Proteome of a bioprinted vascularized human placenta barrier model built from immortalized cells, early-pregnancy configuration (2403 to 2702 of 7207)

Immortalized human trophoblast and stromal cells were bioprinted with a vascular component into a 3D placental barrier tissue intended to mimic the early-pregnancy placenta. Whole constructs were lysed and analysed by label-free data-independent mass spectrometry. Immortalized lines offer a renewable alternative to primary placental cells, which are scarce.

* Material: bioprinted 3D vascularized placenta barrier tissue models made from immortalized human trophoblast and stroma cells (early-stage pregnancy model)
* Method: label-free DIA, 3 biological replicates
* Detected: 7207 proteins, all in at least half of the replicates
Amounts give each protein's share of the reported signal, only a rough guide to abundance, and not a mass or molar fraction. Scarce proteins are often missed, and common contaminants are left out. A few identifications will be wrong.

rank,gene,protein_id,abundance (ppm)
2403,DIABLO,Q9NR28,46
2404,HTRA3,P83110,45
2405,BCAP29,Q9UHQ4,45
2406,AAMP,Q13685,45
2407,RAB13,P51153,45
2408,RUFY1,Q96T51,45
2409,VAMP7,P51809,45
2410,FKBP3,Q00688,45
2411,FMNL2,Q96PY5,45
2412,NT5C,Q8TCD5,45
2413,SLC25A4,P12235,45
2414,CDK5,Q00535,45
2415,PNKP,Q96T60,45
2416,METTL3,Q86U44,45
2417,AFG2B,Q9BVQ7,45
2418,MID1,O15344,45
2419,TOR1B,O14657,45
2420,SEPTIN6,Q14141,45
2421,LIMS1,P48059,45
2422,NELFCD,Q8IXH7,45
2423,MSMO1,Q15800,45
2424,VPS53,Q5VIR6,45
2425,CDS2,O95674,45
2426,RPS6KA1,Q15418,45
2427,KLC2,Q9H0B6,45
2428,KDSR,Q06136,45
2429,RHOT2,Q8IXI1,44
2430,TBL3,Q12788,44
2431,CD40,P25942,44
2432,BCS1L,Q9Y276,44
2433,MFN2,O95140,44
2434,NXN,Q6DKJ4,44
2435,CPNE2,Q96FN4,44
2436,SRSF10,O75494,44
2437,DNAAF5,Q86Y56,44
2438,RBM4,Q9BWF3,44
2439,SEMA7A,O75326,44
2440,TOR1AIP2,Q8NFQ8,44
2441,DHX38,Q92620,44
2442,CMTR1,Q8N1G2,44
2443,NUBP2,Q9Y5Y2,44
2444,CYRIA,Q9H0Q0,44
2445,NUP85,Q9BW27,44
2446,PIEZO1,Q92508,44
2447,SRSF2,Q01130,44
2448,VPS51,Q9UID3,44
2449,PCMT1,P22061,44
2450,PRKACA,P17612,44
2451,DERL1,Q9BUN8,44
2452,AP1S1,P61966,44
2453,RMDN3,Q96TC7,44
2454,HSD3B1,P14060,44
2455,TMCO1,Q9UM00,44
2456,CDC16,Q13042,44
2457,COX7A2,P14406,44
2458,UBR1,Q8IWV7,44
2459,MRPL19,P49406,44
2460,AP3S1,Q92572,44
2461,DPYSL4,O14531,44
2462,EIF2AK4,Q9P2K8,43
2463,HMOX1,P09601,43
2464,PBK,Q96KB5,43
2465,GALNT6,Q8NCL4,43
2466,USP4,Q13107,43
2467,ZYX,Q15942,43
2468,UACA,Q9BZF9,43
2469,PTK7,Q13308,43
2470,SCAMP2,O15127,43
2471,EXOSC8,Q96B26,43
2472,GSK3B,P49841,43
2473,MGLL,Q99685,43
2474,NECAP2,Q9NVZ3,43
2475,WDR3,Q9UNX4,43
2476,PAFAH1B3,Q15102,43
2477,RABAC1,Q9UI14,43
2478,TUBB8,Q3ZCM7,43
2479,SCO1,O75880,43
2480,SARNP,P82979,43
2481,ZZEF1,O43149,43
2482,ARFGAP3,Q9NP61,43
2483,PIK3R1,P27986,43
2484,AKAP9,Q99996,43
2485,MESD,Q14696,43
2486,PRRC2C,Q9Y520,43
2487,ADNP,Q9H2P0,43
2488,ILKAP,Q9H0C8,43
2489,PPP2R5A,Q15172,43
2490,FGF2,P09038,43
2491,PSG9,Q00887,43
2492,COG5,Q9UP83,42
2493,PSMB7,Q99436,42
2494,TRNT1,Q96Q11,42
2495,RNF20,Q5VTR2,42
2496,ATP6V1C2,Q8NEY4,42
2497,PPP6R2,O75170,42
2498,MMP2,P08253,42
2499,ASAH1,Q13510,42
2500,ANAPC1,Q9H1A4,42
2501,WDR12,Q9GZL7,42
2502,CDC73,Q6P1J9,42
2503,GCLC,P48506,42
2504,BCAR1,P56945,42
2505,PRPS1,P60891,42
2506,COG8,Q96MW5,42
2507,FBN2,P35556,42
2508,WASF2,Q9Y6W5,42
2509,INSR,P06213,42
2510,RAB27A,P51159,42
2511,SKP1,P63208,42
2512,SCAMP4,Q969E2,42
2513,GAN,Q9H2C0,42
2514,ACAP2,Q15057,42
2515,CD2BP2,O95400,42
2516,ATP5MJ,P56378,42
2517,PPWD1,Q96BP3,42
2518,STK24,Q9Y6E0,42
2519,TRMT1L,Q7Z2T5,42
2520,LNPK,Q9C0E8,42
2521,CERT1,Q9Y5P4,42
2522,VPS41,P49754,42
2523,PLCB1,Q9NQ66,42
2524,TCP11L1,Q9NUJ3,42
2525,KDM3B,Q7LBC6,42
2526,IER3IP1,Q9Y5U9,42
2527,GALM,Q96C23,42
2528,RRM2B,Q7LG56,41
2529,SDR39U1,Q9NRG7,41
2530,SDC1,P18827,41
2531,MFN1,Q8IWA4,41
2532,TM9SF1,O15321,41
2533,TATDN1,Q6P1N9,41
2534,FAM98A,Q8NCA5,41
2535,NRP1,O14786,41
2536,RAB8A,P61006,41
2537,RIMOC1,A6NDU8,41
2538,FAM98B,Q52LJ0,41
2539,ZFYVE16,Q7Z3T8,41
2540,PHF6,Q8IWS0,41
2541,NCDN,Q9UBB6,41
2542,NDUFAF3,Q9BU61,41
2543,CBL,P22681,41
2544,NXF1,Q9UBU9,41
2545,PTGIS,Q16647,41
2546,PRAF2,O60831,41
2547,ASAP3,Q8TDY4,41
2548,RRP1,P56182,41
2549,ATP6V1D,Q9Y5K8,41
2550,PRDX4,Q13162,41
2551,CTBP1,Q13363,41
2552,SNU13,P55769,41
2553,TACO1,Q9BSH4,41
2554,CUL4A,Q13619,41
2555,CTSL,P07711,40
2556,PWP2,Q15269,40
2557,CIAO1,O76071,40
2558,PACS1,Q6VY07,40
2559,RABL6,Q3YEC7,40
2560,CHP1,Q99653,40
2561,HS1BP3,Q53T59,40
2562,ACP1,P24666,40
2563,POLR1C,O15160,40
2564,IRF3,Q14653,40
2565,NOC3L,Q8WTT2,40
2566,XRCC4,Q13426,40
2567,PDHX,O00330,40
2568,CDIPT,O14735,40
2569,GNA13,Q14344,40
2570,NF1,P21359,40
2571,UNC13D,Q70J99,40
2572,ALG5,Q9Y673,40
2573,RRAS2,P62070,40
2574,TPD52,P55327,40
2575,RMDN1,Q96DB5,40
2576,TBC1D4,O60343,40
2577,WDR48,Q8TAF3,40
2578,ARHGAP5,Q13017,40
2579,HEATR5B,Q9P2D3,40
2580,GYG1,P46976,40
2581,DNAJC5,Q9H3Z4,40
2582,SNX12,Q9UMY4,40
2583,PLAU,P00749,40
2584,TYMS,P04818,40
2585,YES1,P07947,39
2586,RAI14,Q9P0K7,39
2587,NDUFB5,O43674,39
2588,PEG3,Q9GZU2,39
2589,MAN1B1,Q9UKM7,39
2590,TMF1,P82094,39
2591,FUBP1,Q96AE4,39
2592,ARL8B,Q9NVJ2,39
2593,PPP4R3A,Q6IN85,39
2594,POLDIP2,Q9Y2S7,39
2595,CNPY2,Q9Y2B0,39
2596,TMPO,P42166,39
2597,CRYZL1,O95825,39
2598,WDR26,Q9H7D7,39
2599,NDUFS7,O75251,39
2600,NUCB2,P80303,39
2601,CELF1,Q92879,39
2602,OXA1L,Q15070,39
2603,USP25,Q9UHP3,39
2604,YME1L1,Q96TA2,39
2605,LAMTOR1,Q6IAA8,39
2606,MED17,Q9NVC6,39
2607,PTGS2,P35354,39
2608,SF3A2,Q15428,39
2609,RALGAPB,Q86X10,39
2610,B3GAT3,O94766,39
2611,NFATC2,Q13469,39
2612,ARID1A,O14497,39
2613,SYTL4,Q96C24,39
2614,FKBP2,P26885,39
2615,ZC3H15,Q8WU90,39
2616,PTGES2,Q9H7Z7,39
2617,THOC3,Q96J01,39
2618,OSGEP,Q9NPF4,39
2619,COG3,Q96JB2,39
2620,SELENOO,Q9BVL4,39
2621,POLR3A,O14802,39
2622,UPF2,Q9HAU5,39
2623,MALSU1,Q96EH3,39
2624,GNAI1,P63096,39
2625,STAT6,P42226,39
2626,ADAM17,P78536,39
2627,CFI,P05156,39
2628,CEBPZ,Q03701,39
2629,MINK1,Q8N4C8,39
2630,TRIM32,Q13049,38
2631,P0DOX5,P0DOX5,38
2632,PPP1R21,Q6ZMI0,38
2633,DAZAP1,Q96EP5,38
2634,APPL2,Q8NEU8,38
2635,PDPK1,O15530,38
2636,Q6ZSR9,Q6ZSR9,38
2637,PLTP,P55058,38
2638,CGB1,A6NKQ9,38
2639,SNX4,O95219,38
2640,PARN,O95453,38
2641,PLA2G4A,P47712,38
2642,TRMT1,Q9NXH9,38
2643,CTBP2,P56545,38
2644,PATL1,Q86TB9,38
2645,CLPP,Q16740,38
2646,WDR5,P61964,38
2647,CRK,P46108,38
2648,DNAJC2,Q99543,38
2649,PACSIN3,Q9UKS6,38
2650,RAP1A,P62834,38
2651,ADAM15,Q13444,38
2652,SLC30A7,Q8NEW0,38
2653,LARS2,Q15031,38
2654,PKP3,Q9Y446,38
2655,CNN2,Q99439,38
2656,ARFGAP2,Q8N6H7,38
2657,SYNE1,Q8NF91,38
2658,ZC3H18,Q86VM9,38
2659,JAK1,P23458,38
2660,DPH2,Q9BQC3,38
2661,TMEM126A,Q9H061,38
2662,MINPP1,Q9UNW1,38
2663,MRPS2,Q9Y399,38
2664,PPP6R1,Q9UPN7,38
2665,PLGRKT,Q9HBL7,38
2666,NFS1,Q9Y697,38
2667,MKI67,P46013,38
2668,MRPL1,Q9BYD6,38
2669,SLC27A4,Q6P1M0,38
2670,RGL2,O15211,38
2671,SRPK1,Q96SB4,38
2672,OSTF1,Q92882,38
2673,ESRP1,Q6NXG1,37
2674,SNRPF,P62306,37
2675,ARMCX3,Q9UH62,37
2676,THOC1,Q96FV9,37
2677,XPO4,Q9C0E2,37
2678,H1-10,Q92522,37
2679,RRAGC,Q9HB90,37
2680,STRBP,Q96SI9,37
2681,EPS15L1,Q9UBC2,37
2682,OSBPL11,Q9BXB4,37
2683,TGOLN2,O43493,37
2684,MYH11,P35749,37
2685,NDUFB11,Q9NX14,37
2686,DNMT1,P26358,37
2687,TANC1,Q9C0D5,37
2688,FKBP11,Q9NYL4,37
2689,TMOD3,Q9NYL9,37
2690,IWS1,Q96ST2,37
2691,MRPS5,P82675,37
2692,MST1,P26927,37
2693,CIAPIN1,Q6FI81,37
2694,COG6,Q9Y2V7,37
2695,POTEF,A5A3E0,37
2696,CZIB,Q9NWV4,37
2697,FXR2,P51116,37
2698,NQO2,P16083,37
2699,POLR2H,P52434,37
2700,CYFIP2,Q96F07,37
2701,GLT8D1,Q68CQ7,36
2702,PLEKHA5,Q9HAU0,36